Canis lupus TMED9 – Transmembrane p24 trafficking protein 9

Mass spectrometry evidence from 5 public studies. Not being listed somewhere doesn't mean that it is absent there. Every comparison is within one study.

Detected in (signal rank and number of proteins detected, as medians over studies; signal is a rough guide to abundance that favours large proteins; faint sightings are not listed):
- endothelial colony-forming cells — no. 460 of 7200 (1 study)

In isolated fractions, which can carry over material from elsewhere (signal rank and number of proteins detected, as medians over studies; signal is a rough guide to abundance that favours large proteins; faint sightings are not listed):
- proximal colon, mucus — no. 770 of 3200 (1 study)
- cecum, mucus — no. 750 of 2700 (1 study)

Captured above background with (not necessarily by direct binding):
- streptavidin pull-downs from canine MDCK cells stably expressing OSBP-TurboID-HA vs streptavidin pull-downs from wild-type canine MDCK cells without TurboID | OSBP-TurboID vs wild-type cells without TurboID | quantified only in DMSO (n=3)
- anti-GFP pull-downs from MDCK-C7 cells expressing tagged human claudins or GFP | claudin 5 pull-down vs GFP alone | 2.4x (n=4)

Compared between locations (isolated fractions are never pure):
- pooled cerebrospinal fluid from dogs | SEC fraction 3 vs SEC fraction 4 | 28x lower (n=3)